== Gallus gallus TUBB3 (Tubulin beta chain) ==

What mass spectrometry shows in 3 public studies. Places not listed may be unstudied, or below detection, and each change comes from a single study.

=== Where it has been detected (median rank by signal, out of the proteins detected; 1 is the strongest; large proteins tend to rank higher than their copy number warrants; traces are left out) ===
  embryonic fibroblasts [rank 1300 of 2300 (1 study)]

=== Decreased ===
  chondrogenic micromass cultures from chicken embryonic limb bud chondroprogenitor cells | day 15 vs day 1 of chondrogenic culture | 6-fold (n=3)
  chondrogenic micromass cultures from chicken embryonic limb bud chondroprogenitor cells | day 6 vs day 1 of chondrogenic culture | 4.3-fold (n=3)

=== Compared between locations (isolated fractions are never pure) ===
  Gallus gallus embryo cells | migrasomes (collagen) vs cell body | 1.4-fold lower (n=3)
  Gallus gallus embryo cells | migrasomes (trypsin) vs cell body | 1.4-fold lower (n=2)